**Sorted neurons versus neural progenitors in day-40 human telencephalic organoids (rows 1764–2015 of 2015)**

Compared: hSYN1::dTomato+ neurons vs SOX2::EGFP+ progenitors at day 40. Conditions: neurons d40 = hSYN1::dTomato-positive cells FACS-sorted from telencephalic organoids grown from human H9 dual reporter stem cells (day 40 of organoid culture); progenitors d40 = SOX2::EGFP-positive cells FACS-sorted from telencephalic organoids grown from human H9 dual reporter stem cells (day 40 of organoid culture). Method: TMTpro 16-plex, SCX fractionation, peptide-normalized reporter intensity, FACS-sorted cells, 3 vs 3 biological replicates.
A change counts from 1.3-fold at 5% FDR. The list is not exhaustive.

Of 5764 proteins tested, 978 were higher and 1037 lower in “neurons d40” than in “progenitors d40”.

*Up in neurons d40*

| gene name | protein | fold change | same direction in |
| --- | --- | --- | --- |
| CLTC | Clathrin heavy chain 1 | 1.4x | 3/3 |
| H1-10 | Histone H1.10 | 1.4x | 3/3 |
| MAP1A | Microtubule-associated protein 1A | 1.4x | 3/3 |
| SNX12 | Sorting nexin-12 | 1.4x | 3/3 |
| CHRDL1 | Chordin-like protein 1 | 1.4x | 3/3 |
| ZEB2 | Zinc finger E-box-binding homeobox 2 | 1.4x | 3/3 |
| HSPA13 | Heat shock 70 kDa protein 13 | 1.4x | 3/3 |
| CARS1 | Cysteine--tRNA ligase, cytoplasmic | 1.4x | 3/3 |
| NDUFB5 | NADH dehydrogenase [ubiquinone] 1 beta subcomplex subunit 5, mitochondrial | 1.4x | 3/3 |
| GDE1 | Glycerophosphodiester phosphodiesterase 1 | 1.4x | 3/3 |
| HSP90AA1 | Heat shock protein HSP 90-alpha | 1.4x | 3/3 |
| FMNL2 | Formin-like protein 2 | 1.4x | 3/3 |
| CCT2 | T-complex protein 1 subunit beta | 1.4x | 3/3 |
| FTH1 | Ferritin heavy chain | 1.3x | 3/3 |
| UQCRFS1 | Cytochrome b-c1 complex subunit Rieske, mitochondrial | 1.3x | 3/3 |
| CAMSAP1 | Calmodulin-regulated spectrin-associated protein 1 | 1.3x | 3/3 |
| RMC1 | Regulator of MON1-CCZ1 complex | 1.3x | 3/3 |
| DYNLL2 | Dynein light chain 2, cytoplasmic | 1.3x | 3/3 |
| SCAF1 | Splicing factor, arginine/serine-rich 19 | 1.3x | 3/3 |
| SRSF7 | Serine/arginine-rich splicing factor 7 | 1.3x | 3/3 |
| BLMH | Bleomycin hydrolase | 1.3x | 3/3 |
| ARHGAP21 | Rho GTPase-activating protein 21 | 1.3x | 3/3 |
| MDP1 | Magnesium-dependent phosphatase 1 | 1.3x | 3/3 |
| RAB11B | Ras-related protein Rab-11B | 1.3x | 3/3 |
| BCR | Breakpoint cluster region protein | 1.3x | 3/3 |
| DBI | Acyl-CoA-binding protein | 1.3x | 3/3 |
| PPP1R14B | Protein phosphatase 1 regulatory subunit 14B | 1.3x | 3/3 |
| MEX3A | RNA-binding protein MEX3A | 1.3x | 3/3 |
| HGS | Hepatocyte growth factor-regulated tyrosine kinase substrate | 1.3x | 3/3 |
| ISCU | Iron-sulfur cluster assembly enzyme ISCU | 1.3x | 3/3 |
| ELAVL1 | ELAV-like protein 1 | 1.3x | 3/3 |
| MTDH | Protein LYRIC | 1.3x | 3/3 |
| PDPK1 | 3-phosphoinositide-dependent protein kinase 1 | 1.3x | 3/3 |
| DHX38 | Pre-mRNA-splicing factor ATP-dependent RNA helicase PRP16 | 1.3x | 3/3 |
| PHPT1 | 14 kDa phosphohistidine phosphatase | 1.3x | 3/3 |
| PFDN2 | Prefoldin subunit 2 | 1.3x | 3/3 |
| ACAT1 | Acetyl-CoA acetyltransferase, mitochondrial | 1.3x | 3/3 |
| RABGEF1 | Rab5 GDP/GTP exchange factor | 1.3x | 3/3 |
| PRPF40B | Pre-mRNA-processing factor 40 homolog B | 1.3x | 3/3 |
| PRDM10 | PR domain zinc finger protein 10 | 1.3x | 3/3 |
| MXRA7 | Matrix-remodeling-associated protein 7 | 1.3x | 3/3 |
| ERP44 | Endoplasmic reticulum resident protein 44 | 1.3x | 3/3 |
| TERF2IP | Telomeric repeat-binding factor 2-interacting protein 1 | 1.3x | 3/3 |
| IMMT | MICOS complex subunit MIC60 | 1.3x | 3/3 |
| PPP2R5E | Serine/threonine-protein phosphatase 2A 56 kDa regulatory subunit epsilon isoform | 1.3x | 3/3 |
| PCIF1 | mRNA (2'-O-methyladenosine-N(6)-)-methyltransferase | 1.3x | 3/3 |
| GALC | Galactocerebrosidase | 1.3x | 3/3 |
| VPS50 | Syndetin | 1.3x | 3/3 |
| ATXN2 | Ataxin-2 | 1.3x | 3/3 |
| IMPA1 | Inositol monophosphatase 1 | 1.3x | 3/3 |
| YTHDC1 | YTH domain-containing protein 1 | 1.3x | 3/3 |
| MICAL1 | [F-actin]-monooxygenase MICAL1 | 1.3x | 3/3 |
| RUSF1 | RUS family member 1 | 1.3x | 3/3 |
| RNGTT | mRNA-capping enzyme | 1.3x | 3/3 |
| PDHX | Pyruvate dehydrogenase protein X component, mitochondrial | 1.3x | 3/3 |
| EIF4G3 | Eukaryotic translation initiation factor 4 gamma 3 | 1.3x | 3/3 |
| CHTOP | Chromatin target of PRMT1 protein | 1.3x | 3/3 |
| UBL5 | Ubiquitin-like protein 5 | 1.3x | 3/3 |
| PSMD9 | 26S proteasome non-ATPase regulatory subunit 9 | 1.3x | 3/3 |
| FAM3C | Protein FAM3C | 1.3x | 3/3 |
| AGK | Acylglycerol kinase, mitochondrial | 1.3x | 3/3 |
| NAPA | Alpha-soluble NSF attachment protein | 1.3x | 3/3 |
| CHP1 | Calcineurin B homologous protein 1 | 1.3x | 3/3 |
| NLN | Neurolysin, mitochondrial | 1.3x | 3/3 |
| NSF | Vesicle-fusing ATPase | 1.3x | 3/3 |
| SLTM | SAFB-like transcription modulator | 1.3x | 3/3 |
| SRSF4 | Serine/arginine-rich splicing factor 4 | 1.3x | 3/3 |
| NDUFA6 | NADH dehydrogenase [ubiquinone] 1 alpha subcomplex subunit 6 | 1.3x | 3/3 |
| ZNF346 | Zinc finger protein 346 | 1.3x | 3/3 |
| ATP5PD | ATP synthase peripheral stalk subunit d, mitochondrial | 1.3x | 3/3 |
| FTO | Alpha-ketoglutarate-dependent dioxygenase FTO | 1.3x | 3/3 |
| TRIM65 | E3 ubiquitin-protein ligase TRIM65 | 1.3x | 3/3 |
| CRK | Adapter molecule crk | 1.3x | 3/3 |
| DLGAP4 | Disks large-associated protein 4 | 1.3x | 3/3 |
| ACSL3 | Fatty acid CoA ligase Acsl3 | 1.3x | 3/3 |
| DCTN2 | Dynactin subunit 2 | 1.3x | 3/3 |
| UBE2Z | Ubiquitin-conjugating enzyme E2 Z | 1.3x | 3/3 |
| PFDN1 | Prefoldin subunit 1 | 1.3x | 3/3 |
| DDX6 | Probable ATP-dependent RNA helicase DDX6 | 1.3x | 3/3 |
| CSK | Tyrosine-protein kinase CSK | 1.3x | 3/3 |
| SIN3B | Paired amphipathic helix protein Sin3b | 1.3x | 3/3 |
| PPME1 | Protein phosphatase methylesterase 1 | 1.3x | 3/3 |
| TMED9 | Transmembrane emp24 domain-containing protein 9 | 1.3x | 3/3 |
| USP15 | Ubiquitin carboxyl-terminal hydrolase 15 | 1.3x | 3/3 |
| ATP5F1A | ATP synthase F(1) complex subunit alpha, mitochondrial | 1.3x | 3/3 |
| BTF3L4 | Transcription factor BTF3 homolog 4 | 1.3x | 3/3 |
| BACC1 | BPTF-associated chromatin complex component 1 | 1.3x | 3/3 |
| USP7 | Ubiquitin carboxyl-terminal hydrolase 7 | 1.3x | 3/3 |
| ACYP1 | Acylphosphatase-1 | 1.3x | 3/3 |
| SEL1L | Protein sel-1 homolog 1 | 1.3x | 3/3 |
| UBA3 | NEDD8-activating enzyme E1 catalytic subunit | 1.3x | 3/3 |
| HNRNPLL | Heterogeneous nuclear ribonucleoprotein L-like | 1.3x | 3/3 |
| SATB2 | DNA-binding protein SATB2 | 1.3x | 3/3 |
| OAT | Ornithine aminotransferase, mitochondrial | 1.3x | 3/3 |
| HIP1R | Huntingtin-interacting protein 1-related protein | 1.3x | 3/3 |
| DOHH | Deoxyhypusine hydroxylase | 1.3x | 3/3 |
| RING1 | E3 ubiquitin-protein ligase RING1 | 1.3x | 3/3 |

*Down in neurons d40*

| gene name | description | fold change | same direction in |
| --- | --- | --- | --- |
| FXR1 | RNA-binding protein FXR1 | 1.4x | 3/3 |
| ZNF280C | Zinc finger protein 280C | 1.4x | 3/3 |
| SCP2 | Sterol carrier protein 2 | 1.4x | 3/3 |
| COL6A1 | Collagen alpha-1(VI) chain | 1.4x | 3/3 |
| ASCC1 | Activating signal cointegrator 1 complex subunit 1 | 1.4x | 3/3 |
| PRTFDC1 | Phosphoribosyltransferase domain-containing protein 1 | 1.4x | 3/3 |
| FADS1 | Acyl-CoA (8-3)-desaturase | 1.4x | 3/3 |
| RAB9A | Ras-related protein Rab-9A | 1.4x | 3/3 |
| MPHOSPH6 | M-phase phosphoprotein 6 | 1.4x | 3/3 |
| USF2 | Upstream stimulatory factor 2 | 1.4x | 3/3 |
| DDX20 | Probable ATP-dependent RNA helicase DDX20 | 1.4x | 3/3 |
| VPS26C | Vacuolar protein sorting-associated protein 26C | 1.4x | 3/3 |
| CAPN2 | Calpain-2 catalytic subunit | 1.4x | 3/3 |
| IDE | Insulin-degrading enzyme | 1.4x | 3/3 |
| PDK3 | [Pyruvate dehydrogenase (acetyl-transferring)] kinase isozyme 3, mitochondrial | 1.4x | 3/3 |
| CYP51A1 | Lanosterol 14-alpha demethylase | 1.4x | 3/3 |
| NSD2 | Histone-lysine N-methyltransferase NSD2 | 1.4x | 3/3 |
| TPT1 | Translationally-controlled tumor protein | 1.4x | 3/3 |
| PFAS | Phosphoribosylformylglycinamidine synthase | 1.4x | 3/3 |
| INTS1 | Integrator complex subunit 1 | 1.4x | 3/3 |
| POLR3D | DNA-directed RNA polymerase III subunit RPC4 | 1.4x | 3/3 |
| FASN | Fatty acid synthase | 1.4x | 3/3 |
| NUP85 | Nuclear pore complex protein Nup85 | 1.4x | 3/3 |
| PTGR1 | Prostaglandin reductase 1 | 1.4x | 3/3 |
| SLC41A3 | Solute carrier family 41 member 3 | 1.4x | 3/3 |
| ALDH7A1 | Alpha-aminoadipic semialdehyde dehydrogenase | 1.4x | 3/3 |
| OGFOD1 | Prolyl 3-hydroxylase OGFOD1 | 1.4x | 3/3 |
| WDR11 | WD repeat-containing protein 11 | 1.4x | 3/3 |
| RDX | Radixin | 1.4x | 3/3 |
| CHMP2B | Charged multivesicular body protein 2b | 1.4x | 3/3 |
| MAGED1 | Melanoma-associated antigen D1 | 1.4x | 3/3 |
| ALG2 | Alpha-1,3/1,6-mannosyltransferase ALG2 | 1.4x | 3/3 |
| TTI2 | TELO2-interacting protein 2 | 1.4x | 3/3 |
| SAP30BP | SAP30-binding protein | 1.4x | 3/3 |
| ELP3 | Elongator complex protein 3 | 1.4x | 3/3 |
| MT-CO2 | Cytochrome c oxidase subunit 2 | 1.4x | 3/3 |
| ADPGK | ADP-dependent glucokinase | 1.4x | 3/3 |
| TSG101 | Tumor susceptibility gene 101 protein | 1.4x | 3/3 |
| ZYX | Zyxin | 1.4x | 3/3 |
| PLEC | Plectin | 1.4x | 3/3 |
| EMX1 | Homeobox protein EMX1 | 1.4x | 3/3 |
| SYAP1 | Synapse-associated protein 1 | 1.4x | 3/3 |
| RABL2B | Rab-like protein 2B | 1.4x | 3/3 |
| ATG7 | Ubiquitin-like modifier-activating enzyme ATG7 | 1.4x | 3/3 |
| NUP50 | Nuclear pore complex protein Nup50 | 1.4x | 3/3 |
| VRK1 | Serine/threonine-protein kinase VRK1 | 1.4x | 3/3 |
| ALDH18A1 | Delta-1-pyrroline-5-carboxylate synthase | 1.4x | 3/3 |
| FAHD2A | Oxaloacetate tautomerase FAHD2A, mitochondrial | 1.4x | 3/3 |
| METTL16 | RNA N(6)-adenosine-methyltransferase METTL16 | 1.4x | 3/3 |
| TOR1AIP1 | Torsin-1A-interacting protein 1 | 1.4x | 3/3 |
| MYL12B | Myosin regulatory light chain 12B | 1.4x | 3/3 |
| ANKLE2 | Ankyrin repeat and LEM domain-containing protein 2 | 1.4x | 3/3 |
| ADI1 | Acireductone dioxygenase | 1.4x | 3/3 |
| NUDT1 | Oxidized purine nucleoside triphosphate hydrolase | 1.4x | 3/3 |
| HADHA | Trifunctional enzyme subunit alpha, mitochondrial | 1.4x | 3/3 |
| CCNK | Cyclin-K | 1.4x | 3/3 |
| PDCD11 | Protein RRP5 homolog | 1.4x | 3/3 |
| CWF19L1 | CWF19-like protein 1 | 1.4x | 3/3 |
| TLE3 | Transducin-like enhancer protein 3 | 1.4x | 3/3 |
| DPF2 | Zinc finger protein ubi-d4 | 1.4x | 3/3 |
| RPS9 | Small ribosomal subunit protein uS4 | 1.4x | 3/3 |
| NOL8 | Nucleolar protein 8 | 1.4x | 3/3 |
| G3BP1 | Ras GTPase-activating protein-binding protein 1 | 1.4x | 3/3 |
| PNP | Purine nucleoside phosphorylase | 1.4x | 3/3 |
| TARS1 | Threonine--tRNA ligase 1, cytoplasmic | 1.4x | 3/3 |
| IPO9 | Importin-9 | 1.4x | 3/3 |
| NOP2 | 28S rRNA (cytosine(4447)-C(5))-methyltransferase | 1.4x | 3/3 |
| THG1L | Probable tRNA(His) guanylyltransferase | 1.4x | 3/3 |
| GSTT1 | Glutathione S-transferase theta-1 | 1.4x | 3/3 |
| RBBP5 | Retinoblastoma-binding protein 5 | 1.4x | 3/3 |
| RPSA | Small ribosomal subunit protein uS2 | 1.3x | 3/3 |
| SYMPK | Symplekin | 1.3x | 3/3 |
| GBF1 | Golgi-specific brefeldin A-resistance guanine nucleotide exchange factor 1 | 1.3x | 3/3 |
| PRXL2B | Prostamide/prostaglandin F synthase | 1.3x | 3/3 |
| SMAD2 | Mothers against decapentaplegic homolog 2 | 1.3x | 3/3 |
| GNL2 | Nucleolar GTP-binding protein 2 | 1.3x | 3/3 |
| MED30 | Mediator of RNA polymerase II transcription subunit 30 | 1.3x | 3/3 |
| ATP1B3 | Sodium/potassium-transporting ATPase subunit beta-3 | 1.3x | 3/3 |
| TMEM214 | Transmembrane protein 214 | 1.3x | 3/3 |
| GTF2I | General transcription factor II-I | 1.3x | 3/3 |
| RAD50 | DNA repair protein RAD50 | 1.3x | 3/3 |
| GTF3C3 | General transcription factor 3C polypeptide 3 | 1.3x | 3/3 |
| NUDT12 | NAD-capped RNA hydrolase NUDT12 | 1.3x | 3/3 |
| UQCR10 | Cytochrome b-c1 complex subunit 9 | 1.3x | 3/3 |
| BCL10 | B-cell lymphoma/leukemia 10 | 1.3x | 3/3 |
| CWC22 | Pre-mRNA-splicing factor CWC22 homolog | 1.3x | 3/3 |
| TECR | Very-long-chain enoyl-CoA reductase | 1.3x | 3/3 |
| PLXNB2 | Plexin-B2 | 1.3x | 3/3 |
| GTPBP6 | Putative GTP-binding protein 6 | 1.3x | 3/3 |
| POGK | Pogo transposable element with KRAB domain | 1.3x | 3/3 |
| POLR1C | DNA-directed RNA polymerases I and III subunit RPAC1 | 1.3x | 3/3 |
| DHRS13 | Dehydrogenase/reductase SDR family member 13 | 1.3x | 3/3 |
| PRPSAP1 | Phosphoribosyl pyrophosphate synthase-associated protein 1 | 1.3x | 3/3 |
| CLCC1 | Chloride channel CLIC-like protein 1 | 1.3x | 3/3 |
| TBL3 | Transducin beta-like protein 3 | 1.3x | 3/3 |
| RRP1B | Ribosomal RNA processing protein 1 homolog B | 1.3x | 3/3 |
| SHMT2 | Serine hydroxymethyltransferase, mitochondrial | 1.3x | 3/3 |
| EBNA1BP2 | Probable rRNA-processing protein EBP2 | 1.3x | 3/3 |
| LAMTOR2 | Ragulator complex protein LAMTOR2 | 1.3x | 3/3 |
| TRIAP1 | TP53-regulated inhibitor of apoptosis 1 | 1.3x | 3/3 |
| SKIC2 | Superkiller complex protein 2 | 1.3x | 3/3 |
| GART | Trifunctional purine biosynthetic protein adenosine-3 | 1.3x | 3/3 |
| POT1 | Protection of telomeres protein 1 | 1.3x | 3/3 |
| MBTD1 | MBT domain-containing protein 1 | 1.3x | 3/3 |
| SERBP1 | SERPINE1 mRNA-binding protein 1 | 1.3x | 3/3 |
| NUDC | Nuclear migration protein nudC | 1.3x | 3/3 |
| SF3B5 | Splicing factor 3B subunit 5 | 1.3x | 3/3 |
| GTPBP4 | GTP-binding protein 4 | 1.3x | 3/3 |
| DCXR | L-xylulose reductase | 1.3x | 3/3 |
| EXOSC5 | Exosome complex component RRP46 | 1.3x | 3/3 |
| DDX21 | Nucleolar RNA helicase 2 | 1.3x | 3/3 |
| RPE | Ribulose-phosphate 3-epimerase | 1.3x | 3/3 |
| ZW10 | Centromere/kinetochore protein zw10 homolog | 1.3x | 3/3 |
| NUCKS1 | Nuclear ubiquitous casein and cyclin-dependent kinase substrate 1 | 1.3x | 3/3 |
| USP24 | Ubiquitin carboxyl-terminal hydrolase 24 | 1.3x | 3/3 |
| EML4 | Echinoderm microtubule-associated protein-like 4 | 1.3x | 3/3 |
| RAD23B | UV excision repair protein RAD23 homolog B | 1.3x | 3/3 |
| ACO1 | Cytoplasmic aconitate hydratase | 1.3x | 3/3 |
| DAP | Death-associated protein 1 | 1.3x | 3/3 |
| TAB1 | TGF-beta-activated kinase 1 and MAP3K7-binding protein 1 | 1.3x | 3/3 |
| CSE1L | Exportin-2 | 1.3x | 3/3 |
| MMAB | Corrinoid adenosyltransferase MMAB | 1.3x | 3/3 |
| NOC2L | Nucleolar complex protein 2 homolog | 1.3x | 3/3 |
| SSRP1 | FACT complex subunit SSRP1 | 1.3x | 3/3 |
| TMX3 | Protein disulfide-isomerase TMX3 | 1.3x | 3/3 |
| KIAA1143 | Uncharacterized protein KIAA1143 | 1.3x | 3/3 |
| ADSL | Adenylosuccinate lyase | 1.3x | 3/3 |
| PDCD6IP | Programmed cell death 6-interacting protein | 1.3x | 3/3 |
| GNAI2 | Guanine nucleotide-binding protein G(i) subunit alpha-2 | 1.3x | 3/3 |
| NTHL1 | Endonuclease III-like protein 1 | 1.3x | 3/3 |
| GCSH | Glycine cleavage system H protein, mitochondrial | 1.3x | 3/3 |
| C11orf54 | Ester hydrolase C11orf54 | 1.3x | 3/3 |
| RCOR2 | REST corepressor 2 | 1.3x | 3/3 |
| GEMIN5 | Gem-associated protein 5 | 1.3x | 3/3 |
| BRCC3 | Lys-63-specific deubiquitinase BRCC36 | 1.3x | 3/3 |
| CENPC | Centromere protein C | 1.3x | 3/3 |
| PPP4R2 | Serine/threonine-protein phosphatase 4 regulatory subunit 2 | 1.3x | 3/3 |
| RBM34 | RNA-binding protein 34 | 1.3x | 3/3 |
| NAA50 | N-alpha-acetyltransferase 50 | 1.3x | 3/3 |
| BNIP1 | Vesicle transport protein SEC20 | 1.3x | 3/3 |
| DUS3L | tRNA-dihydrouridine(47) synthase [NAD(P)(+)]-like | 1.3x | 3/3 |
| PGM3 | Phosphoacetylglucosamine mutase | 1.3x | 3/3 |
| DHRS7 | Dehydrogenase/reductase SDR family member 7 | 1.3x | 3/3 |
| AP3M1 | AP-3 complex subunit mu-1 | 1.3x | 3/3 |
| SMAD4 | Mothers against decapentaplegic homolog 4 | 1.3x | 3/3 |
| DTYMK | Thymidylate kinase | 1.3x | 3/3 |
| RAB28 | Ras-related protein Rab-28 | 1.3x | 3/3 |
| NUP62 | Nuclear pore glycoprotein p62 | 1.3x | 3/3 |
| HSPA4L | Heat shock 70 kDa protein 4L | 1.3x | 3/3 |
| ERGIC1 | Endoplasmic reticulum-Golgi intermediate compartment protein 1 | 1.3x | 3/3 |
| TAF6 | Transcription initiation factor TFIID subunit 6 | 1.3x | 3/3 |
| RFX3 | Transcription factor RFX3 | 1.3x | 3/3 |
| CIAPIN1 | Anamorsin | 1.3x | 3/3 |
| UBE2K | Ubiquitin-conjugating enzyme E2 K | 1.3x | 3/3 |
| KDM2A | Lysine-specific demethylase 2A | 1.3x | 3/3 |